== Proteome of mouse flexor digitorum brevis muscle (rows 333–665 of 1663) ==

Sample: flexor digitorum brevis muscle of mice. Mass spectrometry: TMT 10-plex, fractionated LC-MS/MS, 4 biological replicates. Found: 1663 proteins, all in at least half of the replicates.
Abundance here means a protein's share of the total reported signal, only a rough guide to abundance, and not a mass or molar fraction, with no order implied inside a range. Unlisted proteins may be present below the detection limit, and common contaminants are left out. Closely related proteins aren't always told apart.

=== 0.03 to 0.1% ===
Gene	Protein
Aamdc	Mth938 domain-containing protein
Aars1	Alanine--tRNA ligase, cytoplasmic
Ablim1	Actin-binding LIM protein 1
Acads	Short-chain specific acyl-CoA dehydrogenase, mitochondrial
Adk	Adenosine kinase
Adsl	Adenylosuccinate lyase
Ahcy	Adenosylhomocysteinase
Aifm1	Apoptosis-inducing factor 1, mitochondrial
Akr1a1	Aldo-keto reductase family 1 member A1
Aldh4a1	Delta-1-pyrroline-5-carboxylate dehydrogenase, mitochondrial
Anxa1	Annexin A1
Anxa4	Annexin A4
Asph	Aspartyl/asparaginyl beta-hydroxylase
Atp5me	ATP synthase F(0) complex subunit e, mitochondrial
Bcap31	B-cell receptor-associated protein 31
Bsg	Basigin
Ca2	Carbonic anhydrase 2
Capn1	Calpain-1 catalytic subunit
Capn2	Calpain-2 catalytic subunit
Capza2	F-actin-capping protein subunit alpha-2
Casq2	Calsequestrin-2
Cast	Calpastatin
Cav3	Caveolin-3
Cavin4	Caveolae-associated protein 4
Cct6a	T-complex protein 1 subunit zeta
Cct7	T-complex protein 1 subunit eta
Cdc42	Cell division control protein 42 homolog
Cilp	Cartilage intermediate layer protein 1
Cilp2	Cartilage intermediate layer protein 2
Cisd1	CDGSH iron-sulfur domain-containing protein 1
Ckb	Creatine kinase B-type
Cltb	Clathrin light chain B
Col4a1	Collagen alpha-1(IV) chain
Col5a2	Collagen alpha-2(V) chain
Coq8a	Atypical kinase COQ8A, mitochondrial
Cox6b1	Cytochrome c oxidase subunit 6B1
Cox6c	Cytochrome c oxidase subunit 6C
Crat	Carnitine O-acetyltransferase
Crip1	Cysteine-rich protein 1
Cse1l	Exportin-2
Cyb5r3	NADH-cytochrome b5 reductase 3
Cyc1	Cytochrome c1, heme protein, mitochondrial
Cycs	Cytochrome c, somatic
Dag1	Dystroglycan 1
Decr1	2,4-dienoyl-CoA reductase [(3E)-enoyl-CoA-producing], mitochondrial
Dlst	Dihydrolipoyllysine-residue succinyltransferase component of 2-oxoglutarate dehydrogenase complex, mitochondrial
Dtna	Dystrobrevin alpha
Eif5a	Eukaryotic translation initiation factor 5A-1
Fgb	Fibrinogen beta chain
Fgg	Fibrinogen gamma chain
Fkbp3	Peptidyl-prolyl cis-trans isomerase FKBP3
Gatd3	Glutamine amidotransferase-like class 1 domain-containing protein 3, mitochondrial
Gc	Vitamin D-binding protein
Gdi2	Rab GDP dissociation inhibitor beta
Glo1	Lactoylglutathione lyase
Gpd2	Glycerol-3-phosphate dehydrogenase, mitochondrial
Gpx3	Glutathione peroxidase 3
Gstm2	Glutathione S-transferase Mu 2
Gstm5	Glutathione S-transferase Mu 5
H2ac8	Histone H2A type 1-E
Hhatl	Protein-cysteine N-palmitoyltransferase HHAT-like protein
Hnrnpk	Heterogeneous nuclear ribonucleoprotein K
Hnrnpl	Heterogeneous nuclear ribonucleoprotein L
Ilk	Scaffold protein ILK
Jph2	Junctophilin-2
Lama4	Laminin subunit alpha-4
Lgals3	Galectin-3
Lta4h	Leukotriene A-4 hydrolase
Lypla1	Acyl-protein thioesterase 1
Macrod1	ADP-ribose glycohydrolase MACROD1
Mtco2	Cytochrome c oxidase subunit 2
Mup2	Major urinary protein 2
Mylk	Myosin light chain kinase, smooth muscle
Mylk2	Myosin light chain kinase 2, skeletal/cardiac muscle
Ndufa6	NADH dehydrogenase [ubiquinone] 1 alpha subcomplex subunit 6
Ndufa7	NADH dehydrogenase [ubiquinone] 1 alpha subcomplex subunit 7
Ndufa8	NADH dehydrogenase [ubiquinone] 1 alpha subcomplex subunit 8
Ndufb8	NADH dehydrogenase [ubiquinone] 1 beta subcomplex subunit 8, mitochondrial
Ndufs2	NADH dehydrogenase [ubiquinone] iron-sulfur protein 2, mitochondrial
Ndufs8	NADH dehydrogenase [ubiquinone] iron-sulfur protein 8, mitochondrial
Ndufv2	NADH dehydrogenase [ubiquinone] flavoprotein 2, mitochondrial
Nme2	Nucleoside diphosphate kinase B
Npepps	Puromycin-sensitive aminopeptidase
Ola1	Obg-like ATPase 1
Oxct1	Succinyl-CoA:3-ketoacid coenzyme A transferase 1, mitochondrial
Pa2g4	Proliferation-associated protein 2G4
Padi2	Protein-arginine deiminase type-2
Pcmt1	Protein-L-isoaspartate(D-aspartate) O-methyltransferase
Pdcd6ip	Programmed cell death 6-interacting protein
Pgd	6-phosphogluconate dehydrogenase, decarboxylating
Pgm5	Phosphoglucomutase-like protein 5
Phka1	Phosphorylase b kinase regulatory subunit alpha, skeletal muscle isoform
Phkb	Phosphorylase b kinase regulatory subunit beta
Postn	Periostin
Ppa1	Inorganic pyrophosphatase
Ppib	Peptidyl-prolyl cis-trans isomerase B
Ppp2ca	Serine/threonine-protein phosphatase 2A catalytic subunit alpha isoform
Prdx5	Peroxiredoxin-5, mitochondrial
Prkar2a	cAMP-dependent protein kinase type II-alpha regulatory subunit
Psma3	Proteasome subunit alpha type-3
Psma4	Proteasome subunit alpha type-4
Psma6	Proteasome subunit alpha type-6
Psma7	Proteasome subunit alpha type-7
Psmc2	26S proteasome regulatory subunit 7
Psmc3	26S proteasome regulatory subunit 6A
Psmd13	26S proteasome non-ATPase regulatory subunit 13
Psmd2	26S proteasome non-ATPase regulatory subunit 2
Psmd3	26S proteasome non-ATPase regulatory subunit 3
Rack1	Small ribosomal subunit protein RACK1
Rhoa	Transforming protein RhoA
Rpl12	Large ribosomal subunit protein uL11
Rpl13	Large ribosomal subunit protein eL13
Rpl17	Large ribosomal subunit protein uL22
Rpl26	Large ribosomal subunit protein uL24
Rpl30	Large ribosomal subunit protein eL30
Rpl6	Large ribosomal subunit protein eL6
Rpl7	Large ribosomal subunit protein uL30
Rpl7a	Large ribosomal subunit protein eL8
Rplp0	Large ribosomal subunit protein uL10
Rplp2	Large ribosomal subunit protein P2
Rps11	Small ribosomal subunit protein uS17
Rps12	Small ribosomal subunit protein eS12
Rps16	Small ribosomal subunit protein uS9
Rps19	Small ribosomal subunit protein eS19
Rps2	Small ribosomal subunit protein uS5
Rps25	Small ribosomal subunit protein eS25
Rps4x	Small ribosomal subunit protein eS4
Rps8	Small ribosomal subunit protein eS8
Rps9	Small ribosomal subunit protein uS4
Rrbp1	Ribosome-binding protein 1
S100a11	Protein S100-A11
Scp2	Sterol carrier protein 2
Serpina1a	Alpha-1-antitrypsin 1-1
Serpina1e	Alpha-1-antitrypsin 1-5
Serpinf1	Pigment epithelium-derived factor
Sgcd	Delta-sarcoglycan
Sh3bgr	SH3 domain-binding glutamic acid-rich protein
Slc25a5	ADP/ATP translocase 2
Smtnl1	Smoothelin-like protein 1
Sod2	Superoxide dismutase [Mn], mitochondrial
Sorbs2	Sorbin and SH3 domain-containing protein 2
Stac3	SH3 and cysteine-rich domain-containing protein 3
Suclg1	Succinate--CoA ligase [ADP/GDP-forming] subunit alpha, mitochondrial
Synpo	Synaptopodin
Synpo2l	Synaptopodin 2-like protein
Sypl2	Synaptophysin-like protein 2
Taldo1	Transaldolase
Tcap	Telethonin
Tcp1	T-complex protein 1 subunit alpha
Tkt	Transketolase
Tln2	Talin-2
Tnnt3	Troponin T, fast skeletal muscle
Tuba8	Tubulin alpha-8 chain
Tubb4b	Tubulin beta-4B chain
Ube2l3	Ubiquitin-conjugating enzyme E2 L3
Usp5	Ubiquitin carboxyl-terminal hydrolase 5
Vapa	Vesicle-associated membrane protein-associated protein A
Vwa5a	von Willebrand factor A domain-containing protein 5A

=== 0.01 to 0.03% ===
Gene name	Protein name
Abce1	ATP-binding cassette sub-family E member 1
Actr2	Actin-related protein 2
Ahsg	Alpha-2-HS-glycoprotein
Aimp1	Aminoacyl tRNA synthase complex-interacting multifunctional protein 1
Ak3	GTP:AMP phosphotransferase AK3, mitochondrial
Ank3	Ankyrin-3
Ankrd2	Ankyrin repeat domain-containing protein 2
Apoa4	Apolipoprotein A-IV
Atic	Bifunctional purine biosynthesis protein ATIC
Atl2	Atlastin-2
Atp5f1d	ATP synthase F(1) complex subunit delta, mitochondrial
Atp5f1e	ATP synthase F(1) complex subunit epsilon, mitochondrial
Atp5mg	ATP synthase F(0) complex subunit g, mitochondrial
Cacna1s	Voltage-dependent L-type calcium channel subunit alpha-1S
Cand2	Cullin-associated NEDD8-dissociated protein 2
Canx	Calnexin
Cap1	Adenylyl cyclase-associated protein 1
Cap2	Adenylyl cyclase-associated protein 2
Cavin2	Caveolae-associated protein 2
Cct2	T-complex protein 1 subunit beta
Cct3	T-complex protein 1 subunit gamma
Cct4	T-complex protein 1 subunit delta
Cct5	T-complex protein 1 subunit epsilon
Ces1c	Carboxylesterase 1C
Clip1	CAP-Gly domain-containing linker protein 1
Cma1	Chymase
Cndp2	Cytosolic non-specific dipeptidase
Cnp	2',3'-cyclic-nucleotide 3'-phosphodiesterase
Col4a2	Collagen alpha-2(IV) chain
Cox7a1	Cytochrome c oxidase subunit 7A1, mitochondrial
Cpa3	Mast cell carboxypeptidase A
Cstb	Cystatin-B
Ctsb	Cathepsin B
Ctsd	Cathepsin D
Dars1	Aspartate--tRNA ligase, cytoplasmic
Dbi	Acyl-CoA-binding protein
Ddx39b	Spliceosome RNA helicase Ddx39b
Ddx3x	ATP-dependent RNA helicase DDX3X
Ddx5	Probable ATP-dependent RNA helicase DDX5
Dhrs7c	Dehydrogenase/reductase SDR family member 7C
Dnaja2	DnaJ homolog subfamily A member 2
Dnm1l	Dynamin-1-like protein
Dpp3	Dipeptidyl peptidase 3
Dpysl3	Dihydropyrimidinase-related protein 3
Ech1	Delta(3,5)-Delta(2,4)-dienoyl-CoA isomerase, mitochondrial
Eci2	Enoyl-CoA delta isomerase 2
Ehd1	EH domain-containing protein 1
Ehd4	EH domain-containing protein 4
Eif3a	Eukaryotic translation initiation factor 3 subunit A
Eif3j2	Eukaryotic translation initiation factor 3 subunit J-B
Eif4b	Eukaryotic translation initiation factor 4B
Eif4g1	Eukaryotic translation initiation factor 4 gamma 1
Eif4h	Eukaryotic translation initiation factor 4H
Elob	Elongin-B
Eno2	Gamma-enolase
Epdr1	Mammalian ependymin-related protein 1
Esd	S-formylglutathione hydrolase
Fga	Fibrinogen alpha chain
Fundc2	FUN14 domain-containing protein 2
Fxr1	RNA-binding protein FXR1
Gars1	Glycine--tRNA ligase
Gart	Trifunctional purine biosynthetic protein adenosine-3
Glrx3	Glutaredoxin-3
Gpd1l	Glycerol-3-phosphate dehydrogenase 1-like protein
Gsr	Glutathione reductase, mitochondrial
H3c1	Histone H3.1
Hibch	3-hydroxyisobutyryl-CoA hydrolase, mitochondrial
Hint1	Adenosine 5'-monophosphoramidase HINT1
Hnrnpa1	Heterogeneous nuclear ribonucleoprotein A1
Hnrnpa3	Heterogeneous nuclear ribonucleoprotein A3
Hnrnpm	Heterogeneous nuclear ribonucleoprotein M
Hsd17b4	Peroxisomal multifunctional enzyme type 2
Hsp90aa1	Heat shock protein HSP 90-alpha
Hspb6	Heat shock protein beta-6
Idh3g	Isocitrate dehydrogenase [NAD] subunit gamma 1, mitochondrial
Ipo5	Importin-5
Jsrp1	Junctional sarcoplasmic reticulum protein 1
Kpnb1	Importin subunit beta-1
Letm1	Mitochondrial proton/calcium exchanger protein
Lims1	LIM and senescent cell antigen-like-containing domain protein 1
Lonp1	Lon protease homolog, mitochondrial
Mapt	Microtubule-associated protein tau
Mavs	Mitochondrial antiviral-signaling protein
Mcpt4	Mast cell protease 4
Me1	NADP-dependent malic enzyme
Myl9	Myosin regulatory light polypeptide 9
Myo1c	Unconventional myosin-Ic
Mypn	Myopalladin
Ndufa5	NADH dehydrogenase [ubiquinone] 1 alpha subcomplex subunit 5
Ndufb11	NADH dehydrogenase [ubiquinone] 1 beta subcomplex subunit 11, mitochondrial
Ndufb5	NADH dehydrogenase [ubiquinone] 1 beta subcomplex subunit 5, mitochondrial
Ndufb7	NADH dehydrogenase [ubiquinone] 1 beta subcomplex subunit 7
Ndufc2	NADH dehydrogenase [ubiquinone] 1 subunit C2
Ndufs3	NADH dehydrogenase [ubiquinone] iron-sulfur protein 3, mitochondrial
Ndufs6	NADH dehydrogenase [ubiquinone] iron-sulfur protein 6, mitochondrial
Nebl	LIM zinc-binding domain-containing Nebulette
Nefh	Neurofilament heavy polypeptide
Nexn	Nexilin
Nid2	Nidogen-2
Npm1	Nucleophosmin
Nsfl1c	NSFL1 cofactor p47
Nt5c3a	Cytosolic 5'-nucleotidase 3A
Pcbp1	Poly(rC)-binding protein 1
Pdhx	Pyruvate dehydrogenase protein X component, mitochondrial
Pdia6	Protein disulfide-isomerase A6
Pfn1	Profilin-1
Pfn2	Profilin-2
Prep	Prolyl endopeptidase
Prkar1a	cAMP-dependent protein kinase type I-alpha regulatory subunit
Psap	Prosaposin
Psma1	Proteasome subunit alpha type-1
Psmb1	Proteasome subunit beta type-1
Psmb7	Proteasome subunit beta type-7
Psmc4	26S proteasome regulatory subunit 6B
Psmc5	26S proteasome regulatory subunit 8
Psmc6	26S proteasome regulatory subunit 10B
Psmd1	26S proteasome non-ATPase regulatory subunit 1
Psmd11	26S proteasome non-ATPase regulatory subunit 11
Psmd6	26S proteasome non-ATPase regulatory subunit 6
Qdpr	Dihydropteridine reductase
Rab11b	Ras-related protein Rab-11B
Rab18	Ras-related protein Rab-18
Rab1a	Ras-related protein Rab-1A
Rab7a	Ras-related protein Rab-7a
Rac1	Ras-related C3 botulinum toxin substrate 1
Rars1	Arginine--tRNA ligase, cytoplasmic
Rbm3	RNA-binding protein 3
Rbmx	RNA-binding motif protein, X chromosome
Reep5	Receptor expression-enhancing protein 5
Rpl10	Large ribosomal subunit protein uL16
Rpl10a	Large ribosomal subunit protein uL1
Rpl23a	Large ribosomal subunit protein uL23
Rpl24	Large ribosomal subunit protein eL24
Rpl27	Large ribosomal subunit protein eL27
Rpl3	Large ribosomal subunit protein uL3
Rpl37	Large ribosomal subunit protein eL37
Rpl8	Large ribosomal subunit protein uL2
Rpn1	Dolichyl-diphosphooligosaccharide--protein glycosyltransferase subunit 1
Rps13	Small ribosomal subunit protein uS15
Rps15a	Small ribosomal subunit protein uS8
Rps18	Small ribosomal subunit protein uS13
Rps21	Small ribosomal subunit protein eS21
Rps5	Small ribosomal subunit protein uS7
Rps6	Small ribosomal subunit protein eS6
Rps7	Small ribosomal subunit protein eS7
Rpsa	Small ribosomal subunit protein uS2
Rsu1	Ras suppressor protein 1
Rtcb	RNA-splicing ligase RtcB homolog
S100a10	Protein S100-A10
Sbk2	Serine/threonine-protein kinase SBK2
Selenbp1	Methanethiol oxidase
Serpina1b	Alpha-1-antitrypsin 1-2
Serpinb1a	Leukocyte elastase inhibitor A
Serpinc1	Antithrombin-III
Sgcb	Beta-sarcoglycan
Sorbs1	Sorbin and SH3 domain-containing protein 1
Spr	Sepiapterin reductase
Srsf1	Serine/arginine-rich splicing factor 1
Srsf3	Serine/arginine-rich splicing factor 3
St13	Hsc70-interacting protein
Sun2	SUN domain-containing protein 2
Tardbp	TAR DNA-binding protein 43
Tecr	Very-long-chain enoyl-CoA reductase
Thop1	Thimet oligopeptidase
Tmem109	Voltage-gated monoatomic cation channel TMEM109
Tmsb4x	Thymosin beta-4
Tnc	Tenascin
Tns3	Tensin-3
Tomm70	Mitochondrial import receptor subunit TOM70
Tsn	Translin
Ube2m	NEDD8-conjugating enzyme Ubc12
Uqcrb	Cytochrome b-c1 complex subunit 7
Vars1	Valine--tRNA ligase
Vps35	Vacuolar protein sorting-associated protein 35
Ykt6	Synaptobrevin homolog YKT6